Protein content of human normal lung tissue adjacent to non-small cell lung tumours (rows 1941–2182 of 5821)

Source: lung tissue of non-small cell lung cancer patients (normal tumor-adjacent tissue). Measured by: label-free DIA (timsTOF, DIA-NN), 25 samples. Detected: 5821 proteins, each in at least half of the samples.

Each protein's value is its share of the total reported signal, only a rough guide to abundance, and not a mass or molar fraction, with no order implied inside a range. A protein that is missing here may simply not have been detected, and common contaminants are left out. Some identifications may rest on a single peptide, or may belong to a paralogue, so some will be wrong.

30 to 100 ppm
symbol,protein
AAMDC,Mth938 domain-containing protein
ABCE1,ATP-binding cassette sub-family E member 1
ABCF1,ATP-binding cassette sub-family F member 1
ABHD10,"Palmitoyl-protein thioesterase ABHD10, mitochondrial"
ABHD11,sn-1-specific diacylglycerol lipase ABHD11
ACBD3,Golgi resident protein GCP60
ACOX1,Peroxisomal acyl-coenzyme A oxidase 1
ACP5,Tartrate-resistant acid phosphatase type 5
ACSL4,Long-chain-fatty-acid--CoA ligase 4
ACTBL2,Beta-actin-like protein 2
ADAR,Double-stranded RNA-specific adenosine deaminase
ADIPOQ,Adiponectin
ADIRF,Adipogenesis regulatory factor
ADPGK,ADP-dependent glucokinase
ADPRS,ADP-ribosylhydrolase ARH3
AHSA1,Activator of 90 kDa heat shock protein ATPase homolog 1
AIMP2,Aminoacyl tRNA synthase complex-interacting multifunctional protein 2
ANK2/ANK3,Ankyrin-2
ANKFY1,Rabankyrin-5
ANP32E,Acidic leucine-rich nuclear phosphoprotein 32 family member E
AP3B1,AP-3 complex subunit beta-1
AP3S1,AP-3 complex subunit sigma-1
ARHGAP18,Rho GTPase-activating protein 18
ARL1,ADP-ribosylation factor-like protein 1
ASL,Argininosuccinate lyase
ATAD3B/ATAD3A,ATPase family AAA domain-containing protein 3B
ATP1B3,Sodium/potassium-transporting ATPase subunit beta-3
ATP5MK,"ATP synthase F(0) complex subunit k, mitochondrial"
ATP6AP1,V-type proton ATPase subunit S1
BCKDHA,"2-oxoisovalerate dehydrogenase subunit alpha, mitochondrial"
BOLA2,BolA-like protein 2
C1R,Complement C1r subcomponent
CAPRIN1,Caprin-1
CD46,Membrane cofactor protein
CD82,CD82 antigen
CDK5RAP3,CDK5 regulatory subunit-associated protein 3
CHMP6,Charged multivesicular body protein 6
CLCC1,Chloride channel CLIC-like protein 1
CNRIP1,CB1 cannabinoid receptor-interacting protein 1
COA3,"Cytochrome c oxidase assembly factor 3 homolog, mitochondrial"
COASY,Bifunctional coenzyme A synthase
COL3A1,Collagen alpha-1(III) chain
COPS2,COP9 signalosome complex subunit 2
COX7B,"Cytochrome c oxidase subunit 7B, mitochondrial"
CPPED1,Serine/threonine-protein phosphatase CPPED1
CPT2,"Carnitine O-palmitoyltransferase 2, mitochondrial"
CREB1,Cyclic AMP-responsive element-binding protein 1
CSPG4,Chondroitin sulfate proteoglycan 4
CSTF2,Cleavage stimulation factor subunit 2
CTBS,Di-N-acetylchitobiase
CTSA,Lysosomal protective protein
CYSTM1,Cysteine-rich and transmembrane domain-containing protein 1
DCPS,m7GpppX diphosphatase
DDX23,Probable ATP-dependent RNA helicase DDX23
DDX46,Probable ATP-dependent RNA helicase DDX46
DGLUCY,"D-glutamate cyclase, mitochondrial"
DNAJB11,DnaJ homolog subfamily B member 11
DNAJC3,DnaJ homolog subfamily C member 3
DNASE2,Deoxyribonuclease-2-alpha
DOCK9,Dedicator of cytokinesis protein 9
DPP4,Dipeptidyl peptidase 4
DPYD,Dihydropyrimidine dehydrogenase [NADP(+)]
DRAP1,Dr1-associated corepressor
DYSF,Dysferlin
EEA1,Early endosome antigen 1
EEF1E1,Eukaryotic translation elongation factor 1 epsilon-1
EIF3J,Eukaryotic translation initiation factor 3 subunit J
ELMO1,Engulfment and cell motility protein 1
EPN1,Epsin-1
EPS15,Epidermal growth factor receptor substrate 15
EPS15L1,Epidermal growth factor receptor substrate 15-like 1
ETFDH,"Electron transfer flavoprotein-ubiquinone oxidoreductase, mitochondrial"
EXOC4,Exocyst complex component 4
EXOC7,Exocyst complex component 7
FAM120A,Constitutive coactivator of PPAR-gamma-like protein 1
FAM98B,Protein FAM98B
FBLIM1,Filamin-binding LIM protein 1
FKBP4,Peptidyl-prolyl cis-trans isomerase FKBP4
FMNL1,Formin-like protein 1
G3BP1,Ras GTPase-activating protein-binding protein 1
GALE,UDP-glucose 4-epimerase
GALNT2,Polypeptide N-acetylgalactosaminyltransferase 2
GAR1,H/ACA ribonucleoprotein complex subunit 1
GBP2,Guanylate-binding protein 2
GCN1,Stalled ribosome sensor GCN1
GFPT1,Glutamine--fructose-6-phosphate aminotransferase [isomerizing] 1
GIMAP6/GIMAP4,GTPase IMAP family member 6
GMPPA,Mannose-1-phosphate guanylyltransferase regulatory subunit alpha
GRPEL1,"GrpE protein homolog 1, mitochondrial"
GSTA1/GSTA2,Glutathione S-transferase A1
H6PD,GDH/6PGL endoplasmic bifunctional protein
HDGFL3,Hepatoma-derived growth factor-related protein 3
HK3,Hexokinase-3
HLA-DQA1,"HLA class II histocompatibility antigen, DQ alpha 1 chain"
HMGA1,High mobility group protein HMG-I/HMG-Y
HMGB3,High mobility group protein B3
HMGN1,Non-histone chromosomal protein HMG-14
HNRNPA0,Heterogeneous nuclear ribonucleoprotein A0
HPRT1,Hypoxanthine-guanine phosphoribosyltransferase
HSPA4L/HSPA4/HSPH1,Heat shock 70 kDa protein 4L
HUWE1,E3 ubiquitin-protein ligase HUWE1
IPO5,Importin-5
IQGAP2,Ras GTPase-activating-like protein IQGAP2
ITIH3,Inter-alpha-trypsin inhibitor heavy chain H3
JAM3,Junctional adhesion molecule C
KDSR,3-ketodihydrosphingosine reductase
LETM1,Mitochondrial proton/calcium exchanger protein
LIMD1,LIM domain-containing protein 1
LNPEP,Leucyl-cystinyl aminopeptidase
LSS,Lanosterol synthase
LTBP1,Latent-transforming growth factor beta-binding protein 1
LYN,Tyrosine-protein kinase Lyn
MARCKSL1,MARCKS-related protein
MCCC1,"Methylcrotonoyl-CoA carboxylase subunit alpha, mitochondrial"
MME,Neprilysin
MOB1B/MOB1A,MOB kinase activator 1B
MOB4,MOB-like protein phocein
MPRIP,Myosin phosphatase Rho-interacting protein
MRPL12,Large ribosomal subunit protein bL12m
MX1,Interferon-induced GTP-binding protein Mx1
MYO1F/MYO1E,Unconventional myosin-If
MYO1G,Unconventional myosin-Ig
MYO6,Unconventional myosin-VI
NAE1,NEDD8-activating enzyme E1 regulatory subunit
NASP,Nuclear autoantigenic sperm protein
NCF4,Neutrophil cytosol factor 4
NDUFA12,NADH dehydrogenase [ubiquinone] 1 alpha subcomplex subunit 12
NDUFB5,"NADH dehydrogenase [ubiquinone] 1 beta subcomplex subunit 5, mitochondrial"
NDUFS5,NADH dehydrogenase [ubiquinone] iron-sulfur protein 5
NDUFS8,"NADH dehydrogenase [ubiquinone] iron-sulfur protein 8, mitochondrial"
NFKB1,Nuclear factor NF-kappa-B p105 subunit
NOP10,H/ACA ribonucleoprotein complex subunit 3
NSDHL,"Sterol-4-alpha-carboxylate 3-dehydrogenase, decarboxylating"
NUCB2,Nucleobindin-2
NUP155,Nuclear pore complex protein Nup155
OPA1,"Dynamin-like GTPase OPA1, mitochondrial"
P0DOX3,Immunoglobulin delta heavy chain
PABPC4,Polyadenylate-binding protein 4
PABPN1,Polyadenylate-binding protein 2
PAK1/PAK2,Serine/threonine-protein kinase PAK 1
PALM,Paralemmin-1
PAXX,Protein PAXX
PCCB,"Propionyl-CoA carboxylase beta chain, mitochondrial"
PCDH1,Protocadherin-1
PCYT1A,Choline-phosphate cytidylyltransferase A
PDAP1,28 kDa heat- and acid-stable phosphoprotein
PFDN6,Prefoldin subunit 6
PFKP,"ATP-dependent 6-phosphofructokinase, platelet type"
PITHD1,PITH domain-containing protein 1
PLBD2,Putative phospholipase B-like 2
PLPP3,Phospholipid phosphatase 3
PMM2,Phosphomannomutase 2
PMVK,Phosphomevalonate kinase
PNN,Pinin
PNPO,Pyridoxine-5'-phosphate oxidase
PPCS,Phosphopantothenate--cysteine ligase
PPM1A,Protein phosphatase 1A
PPM1F,Protein phosphatase 1F
PPP2R2A,Serine/threonine-protein phosphatase 2A 55 kDa regulatory subunit B alpha isoform
PRKCD,Protein kinase C delta type
PRKRA,Interferon-inducible double-stranded RNA-dependent protein kinase activator A
PRPF6,Pre-mRNA-processing factor 6
PRXL2A,Peroxiredoxin-like 2A
PSMB10,Proteasome subunit beta type-10
PSMD6,26S proteasome non-ATPase regulatory subunit 6
PSPC1,Paraspeckle component 1
PTPN1,Tyrosine-protein phosphatase non-receptor type 1
PXN,Paxillin
RAB34,Ras-related protein Rab-34
RAD50,DNA repair protein RAD50
RBM3,RNA-binding protein 3
RBM4B/RBM4,RNA-binding protein 4B
RBP1,Retinol-binding protein 1
RBX1,E3 ubiquitin-protein ligase RBX1
RMDN1,Regulator of microtubule dynamics protein 1
RP2,Protein XRP2
RPL38,Large ribosomal subunit protein eL38
RPS27L,Ribosomal protein eS27-like
RRAGC,Ras-related GTP-binding protein C
SCAMP3,Secretory carrier-associated membrane protein 3
SCRN1,Secernin-1
SEC13,Protein SEC13 homolog
SEC62,Translocation protein SEC62
SELENOH,Selenoprotein H
SEPHS1,"Selenide, water dikinase 1"
SEPTIN8,Septin-8
SGCB,Beta-sarcoglycan
SGCD,Delta-sarcoglycan
SIGMAR1,Sigma non-opioid intracellular receptor 1
SLC25A18/SLC25A22,Mitochondrial glutamate carrier 2
SLC44A1,Choline transporter-like protein 1
SLIRP,"SRA stem-loop-interacting RNA-binding protein, mitochondrial"
SMARCC2/SMARCC1,SWI/SNF complex subunit SMARCC2
SMS,Spermine synthase
SNCG,Gamma-synuclein
SNRPB2,U2 small nuclear ribonucleoprotein B''
SRM,Spermidine synthase
SRP54,Signal recognition particle subunit SRP54
SRP68,Signal recognition particle subunit SRP68
SRPX,Sushi repeat-containing protein SRPX
SRSF10,Serine/arginine-rich splicing factor 10
STAT5A/STAT5B,Signal transducer and activator of transcription 5A
STAT6,Signal transducer and activator of transcription 6
STIM1,Stromal interaction molecule 1
STK26/STK24,Serine/threonine-protein kinase 26
SUMF2,Inactive C-alpha-formylglycine-generating enzyme 2
SWAP70,Switch-associated protein 70
TARS1,"Threonine--tRNA ligase 1, cytoplasmic"
TBXAS1,Thromboxane-A synthase
TCEA1,Transcription elongation factor A protein 1
TCERG1,Transcription elongation regulator 1
THRAP3,Thyroid hormone receptor-associated protein 3
TIPRL,TIP41-like protein
TKFC,Triokinase/FMN cyclase
TM9SF2,Transmembrane 9 superfamily member 2
TMBIM1,Protein lifeguard 3
TMED4,Transmembrane emp24 domain-containing protein 4
TMEM11,"Transmembrane protein 11, mitochondrial"
TMEM33,Transmembrane protein 33
TMEM41B,Transmembrane protein 41B
TNKS1BP1,182 kDa tankyrase-1-binding protein
TNPO1,Transportin-1
TOMM40,Mitochondrial import receptor subunit TOM40 homolog
TPD52,Tumor protein D52
TPPP,Tubulin polymerization-promoting protein
TRIOBP,TRIO and F-actin-binding protein
TSPAN9,Tetraspanin-9
UBA6,Ubiquitin-like modifier-activating enzyme 6
UBE2K,Ubiquitin-conjugating enzyme E2 K
UBLCP1,Ubiquitin-like domain-containing CTD phosphatase 1
UBXN1,UBX domain-containing protein 1
UCHL1,Ubiquitin carboxyl-terminal hydrolase isozyme L1
UCHL3,Ubiquitin carboxyl-terminal hydrolase isozyme L3
UFD1,Ubiquitin recognition factor in ER-associated degradation protein 1
UGDH,UDP-glucose 6-dehydrogenase
UQCRH,"Cytochrome b-c1 complex subunit 6, mitochondrial"
USP9Y/USP9X,Ubiquitin carboxyl-terminal hydrolase 9Y
VKORC1L1,Vitamin K epoxide reductase complex subunit 1-like protein 1
VPS11,Vacuolar protein sorting-associated protein 11 homolog
VTI1B,Vesicle transport through interaction with t-SNAREs homolog 1B
VWA1,von Willebrand factor A domain-containing protein 1
XPNPEP1,Xaa-Pro aminopeptidase 1